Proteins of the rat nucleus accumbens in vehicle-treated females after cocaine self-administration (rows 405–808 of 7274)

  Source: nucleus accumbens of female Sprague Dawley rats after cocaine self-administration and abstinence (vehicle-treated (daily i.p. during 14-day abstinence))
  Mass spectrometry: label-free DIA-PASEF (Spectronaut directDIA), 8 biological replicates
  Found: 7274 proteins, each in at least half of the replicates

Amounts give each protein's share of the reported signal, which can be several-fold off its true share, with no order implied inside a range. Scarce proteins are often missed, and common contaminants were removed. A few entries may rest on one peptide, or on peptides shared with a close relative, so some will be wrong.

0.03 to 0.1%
Abcb6 [O70595]; Acat1 [P17764]; Acot7 [Q64559]; Actr1b [A0A8I6AKZ9]; Afg3l2 [F1LN92]; Ahcy [P10760]; Ahcyl1 [A0A8L2UQN5]; Ap2a1 [A0A8I5ZVC3]; Arfgef3 [A0A8I5ZMK5]; Arpc4 [A0A8I6ALX8]; Asrgl1 [Q8VI04]; Atp4a [P09626].
Atp5mg [Q6PDU7]; Atp6ap1 [A0A8I6AD46]; Atp6v1g2 [Q8R2H0]; Atp8a1 [A0A8I5ZXX6]; Baiap2 [Q6GMN2]; Cacna2d1 [P54290]; Calb2 [P47728]; Capzb [Q5XI32]; Cct8 [D4ACB8]; Cd81 [F7EXZ2]; Cds2 [G3V8W2]; Cmpk1 [Q4KM73].
Cox5a [P11240]; Cox6a1 [P10818]; Cox7a2l [A0A8I6GHX2]; Ctbp1 [A0A0H2UI20]; Cyfip1 [D4A8H8]; Cyrib [A0A0G2JXI6]; Dbn1 [Q07266]; Dctn2 [Q6AYH5]; Dld [Q6P6R2]; Dpysl3 [Q62952]; Eef1b2 [A6IPG1]; Eif4a1 [F7F7A6].
Elp4 [A0A8I6A5H6]; Eno1l3 [F1M9V3]; Fus [Q5PQK2]; Fxyd1 [O08589]; Gja1 [P08050]; Gmfb [Q63228]; Gnaq [D4AE68]; Gpd1 [O35077]; Gsta3 [P04904]; Gstm7 [P08009]; Gstp1 [P04906]; Gtf3c4 [A0A8I6AGY8].
H2ac18 [P0CC09]; H3f3a-ps9 [A0A8I6G2H8]; Hdlbp [A6JR01]; Hsd17b10 [O70351]; Hspa4 [F1LRV4]; Hspa4l [F7F2F3]; Hspa5 [P06761]; Hspa9 [P48721]; Iars1 [F1LS86]; Ift25 [A0A0G2K664]; Kcnn3 [P70605]; Mag [P07722].
Maob [P19643]; Map1b [P15205]; Map2k1 [Q01986]; Map2k4 [F1LP57]; Mobp [Q63327]; Mt-nd5 [P11661]; Napa [P54921]; Ncan [P55067]; Ndufa10 [Q561S0]; Ndufa2 [D3ZS58]; Ndufa3 [A0A0G2KAA3]; Ndufa9 [Q5BK63].
Ndufs3 [D3ZG43]; Ndufs4 [Q5XIF3]; Ndufs6 [M0RAX2]; Nfasc [P97685]; Nipsnap1 [A0A8I5ZW49]; Nme1 [Q05982]; Npm1 [P13084]; Nptn [P97546]; Ola1 [A0JPJ7]; Pgk1l1 [M0R6Y8]; Phyhip [Q568Z9]; Phyhipl [Q6AYN4].
Pi4ka [A0A140TAJ5]; Pin1 [A0A8I6GJ67]; Ppfia2 [A0A8I6AK94]; Ppp2cb [P62716]; Psmc2 [G3V7L6]; Ptms [A0A8L2R1R3]; Pygm [G3V8V3]; Rab5a [A0A8I5ZS76]; Ranbp1 [D4A2G9]; Rhob [P62747]; Rpl19 [P84100]; Rps11 [P62282].
Scamp5 [Q9JKE3]; Sccpdh [Q6AY30]; Sdc2 [P34900]; Septin11 [B3GNI6]; Septin9 [A0A8I6GM30]; Sfxn3 [Q9JHY2]; Suclg1 [P13086]; Synj1 [A0A8L2QTB1]; Tgfb1 [P17246]; Tmod2 [P70566]; Tpm1 [A0A8J8YA57]; Trim2 [D3ZQG6].
Ube3b [A0A0G2K0E7]; Uqcr10 [B2RYX1]; Usp5 [D3ZVQ0]; Vat1 [Q3MIE4]; Vim [P31000].

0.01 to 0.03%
A1m [Q63041]; Acad10 [A0A8I6AVL2]; Acbd3 [G3V6E4]; Acly [P16638]; Acp1 [P41498]; Actn1 [Q6T487]; Actr1a [P85515]; Actr2 [Q5M7U6]; Adcy9 [M0R5U4]; Add2 [F8WFS9]; Add3 [Q62847]; Afdn [O35889]; Aldh6a1 [Q02253]; Ank2 [A0A0G2JZ56]; Ank3 [A0A8I5ZUT6]; Anp32b [Q9EST6]; Apmap [Q7TP48]; Apoo [A0A8I6A768]; Apool [A0A8J8YNE4]; Arglu1 [Q5BJT0]; Arl6 [B1WC73].
Arl8b [Q66HA6]; Arpc1a [Q99PD4]; Arpc3 [B2GV73]; Arpp19 [Q712U5]; Atic [O35567]; Atp1b3 [Q63377]; Atp5mf [D3ZAF6]; Atp5mk [Q9JJW3]; Atp6v1d [Q6P503]; Bcas1 [A0A0G2K079]; Bcat1 [P54690]; Birc6 [A0A0G2JZ53]; Blvrb [A6J9C6]; C3 [M0RBJ7]; Cadm2 [Q1WIM2]; Cadm3 [Q1WIM3]; Cadps [A0A8I6A5K7]; Cadps2 [A0A8I5ZKA3]; Capza2 [Q3T1K5]; Ccs [Q9JK72]; Cct2 [Q5XIM9].
Cct4 [Q7TPB1]; Cct6a [F7ELS2]; Cct7 [A0A8I6AR12]; Cend1 [Q5FVI4]; Chat [P32738]; Chchd3 [A0A8I6AD55]; Cisd1 [B0K020]; Cndp2 [Q6Q0N1]; Cnn3 [P37397]; Comt [P22734]; Coro1b [A0A8I5ZSU6]; Cotl1 [B0BNA5]; Cpe [P15087]; Cplx2 [P84087]; Cpne5 [A0A8I6A0U5]; Cpt1a [P32198]; Crip2 [P36201]; Ctsd [A6HY44]; Cttn [D3ZGE6]; Cyld [Q6TXJ6]; Cyp2ac1 [F1LXA4].
Dbi [P11030]; Ddah1 [O08557]; Ddb1 [G3V8T4]; Ddt [P80254]; Ddx5 [Q6AYI1]; Decr1 [Q64591]; Desi1 [Q4KM30]; Dgkz [A0A8I6GM44]; Dlg1 [A0A8I5ZVT1]; Dnm1l [O35303]; Dstn [Q7M0E3]; Dtna [A0A8I5ZQM2]; Dync1h1 [P38650]; Eef2 [P05197]; Efhd2 [Q4FZY0]; Eif3c [B5DFC8]; Eif5a [Q3T1J1]; Epm2a [Q91XQ2]; Exoc7 [A0A8I6ALD6]; Fabp3 [P07483]; Fabp5 [P55053].
Fahd2a [B2RYW9]; Fis1 [P84817]; Fkbp3 [A0A8I6AGJ8]; Gatb [A0A1W2Q6K7]; Gcsh [Q5I0P2]; Gda [A0A8I6AI81]; Gemin4 [A0A8L2Q4X8]; Get3 [G3V9T7]; Glrx [Q9ESH6]; Gls [P13264]; Gls2 [A0A0H2UHL2]; GLTP [B0BNM9]; Gnaz [P19627]; Gnb2 [P54313]; Gnb4 [O35353]; Gng12 [A0A8I6GAY3]; Gphn [A0A8I6A9T9]; Gria2 [P19491]; Gsn [Q68FP1]; Gsto1 [Q9Z339]; H1-0 [P43278].
H1f2 [A0A0G2K654]; H2ax [D3ZXP3]; Hdhd3 [A6J7V3]; Hebp1 [B4F7C7]; Hibadh [P29266]; Hist2h3c2 [D3ZJ08]; Hmgcs1 [P17425]; Hnrnpa1 [P04256]; Hnrnpab [A0A8J8XXQ6]; Hnrnph1 [A0A8I6G5X8]; Hnrnpl [F1LQ48]; Hnrnpul2 [D4ABT8]; Hpcal1 [P62749]; Hsp90b1 [Q66HD0]; Hspb9 [D4ACX7]; Huwe1 [P51593]; Icam5 [D4A435]; Igdcc4 [A0A8I6ASC6]; Impa1 [P97697]; Iqsec2 [A0A8I6GKX8]; Isyna1 [Q6AYK3].
Itpa [D3ZW55]; Ivd [P12007]; Kars1 [Q5XIM7]; Kdsr [A0A0G2K4V4]; Kif21a [A0A8I6A1X3]; Kif3b [D3ZI07]; Kif5a [A0A0G2K0Q2]; Kpnb1 [P52296]; L1cam [A0A8I6AJJ1]; Lamc1 [F1MAA7]; Lasp1 [Q99MZ8]; Ldhal6b [Q7TNA8]; Letm1 [Q5XIN6]; Lgi1 [Q8K4Y5]; Lmna [G3V8L3]; Ly6h [A0A096MJ69]; Maoa [G3V9Z3]; Map2k6 [Q925D6]; Map4 [A0A0G2JW88]; Mapk3 [P21708]; Mapre1 [Q66HR2].
Mapre2 [Q3B8Q0]; Matr3 [A0A0G2JSR7]; Mical3 [A0A8I5Y064]; Mpc2 [P38718]; Mt-nd3 [P05506]; Mtch2 [A0A8I6ACP2]; Myh10 [A0A8I6A5G4]; Myh7 [G3V8B0]; Myl6 [Q64119]; Myo1d [Q63357]; Myo5a [A0A0G2K9X3]; Nacad [A0A8I5ZMB0]; Napg [A0A0G2K350]; Nav1 [D4A5I4]; Nckap1 [A0A8I5ZSX9]; Ncoa5 [D3ZEI6]; Ndufa11 [Q80W89]; Ndufa12 [F1LXA0]; Ndufa13 [F1LZC5]; Ndufb4 [F1LPG5]; Ndufb5 [D4A565].
Ndufb8 [F7F9K9]; Ndufc2 [A6I691]; Ndufs7 [A6K8N6]; Necap1 [P69682]; Nefh [A0A8I6APA7]; Negr1 [Q9Z0J8]; Npepps [F1M9V7]; Nrip3 [D4A2K5]; Nsfl1c [O35987]; Opcml [P32736]; Oxct1 [B2GV06]; Oxr1 [A0A0G2K7Y2]; Pafah1b1 [P63004]; Pak3 [Q62829]; Pank1 [A0A8I5ZUU2]; Pbdc1 [A0A8I6GM43]; Pc [P52873]; Pcdh10 [A0A8I6GLZ0]; Pck2 [A0A8I6AH39]; Pcmt1 [P22062]; Pcyox1 [Q99ML5].
Pde2a [Q01062]; Pdhx [A0A0G2JZH8]; Pdpr [A0A8I5ZQQ3]; Pdxk [G3V647]; Pfn2 [Q9EPC6]; Pgrmc1 [P70580]; Pgrmc2 [Q5XIU9]; Pigk [A0A8I6A6T0]; Pitpnb [P53812]; Pkml1 [M0RD14]; Plxnb1 [D3ZDX5]; Pnma8a [D3ZA53]; Ppm1g [F1LNI5]; Ppm1k [A6K136]; Ppp1r7 [Q5HZV9]; Ppp2r2a [P36876]; Prdx4 [Q9Z0V5]; Prkcg [P63319]; Prkcsh [B1WC34]; Psat1 [A0A0G2K931]; Psd3 [A0A8I5Y8H6].
Psma2 [P17220]; Psma7 [A0A0G2K0W9]; Psmb6 [P28073]; Psmb7 [Q9JHW0]; Psmd3 [A6HIT6]; Pygb [P53534]; Rab14 [F7F4P0]; Rab35 [Q5U316]; Rab6a [Q9WVB1]; Rab7a [P09527]; Rabl6 [D3ZKQ4]; Rad23b [Q4KMA2]; Rap2a [A0A0G2JTW1]; Rapgef2 [F1M386]; Rapgef4 [A0A8I6A857]; Rbm42 [Q6AXT7]; Rnh1 [E2RUH2]; Rpl13 [P41123]; Rpl18 [P12001]; Rpl4 [Q6P3V9]; Rpl6 [P21533].
Rpl7-ps3 [Q7TP62]; Rpl7a [P62425]; Rplp2 [P02401]; Rps10 [P63326]; Rps13 [P62278]; Rps14 [P13471]; Rps16 [P62250]; Rps18 [P62271]; Rps3 [P62909]; Rps5 [B0BN81]; Rras [D3Z8L7]; Rtn4 [Q9JK11]; Rufy3 [A0A8L2QAC6]; Scn2b [P54900]; Septin2 [Q91Y81]; Sf3b3 [E9PT66]; Sfpq [Q4KM71]; Sfxn1 [A6KB06]; Sgip1 [P0DJJ3]; Sh3gl3 [O35180]; Sh3glb2 [Q5PPJ9].
Slc12a2 [E9PTX9]; Slc12a5 [Q63633]; Slc25a20 [P97521]; Slc2a1 [P11167]; Slc38a3 [Q9JHZ9]; Slc6a1 [P23978]; Slc6a11 [P31647]; Smarcc1 [A0A0G2K9D6]; Smarcc2 [D4A510]; Snx18 [D3ZZ38]; Src [Q9WUD9]; Srgap3 [A0A8I6GF18]; Srsf1 [A0A8I6GMR8]; Stim1 [P84903]; Stub1 [A6HD62]; Syngr3 [D4ABK1]; Tars1 [A0A0G2K9V6]; Tbcb [Q1RP74]; Tenm2 [Q9R1K2]; Th [P04177]; Tmem132a [Q80WF4].
Tmem201 [D3ZBW3]; Tnpo1 [A0A8I6AK79]; Tpr [F1MA98]; Tprg1l [A8WCF8]; Tpt1 [P63029]; Trappc2l [B2RYU6]; Trappc3 [Q5U1Z2]; Ttr [P02767]; Tufm [P85834]; Txn [P11232]; Upf1 [A0A0U1RS25]; Uqcrh [Q5M9I5]; Uqcrq [Q7TQ16]; Uso1 [P41542]; Usp11 [Q5D006]; Wfs1 [E9PT53]; Ykt6 [Q5EGY4]; Zc3h12b [D4ACQ4].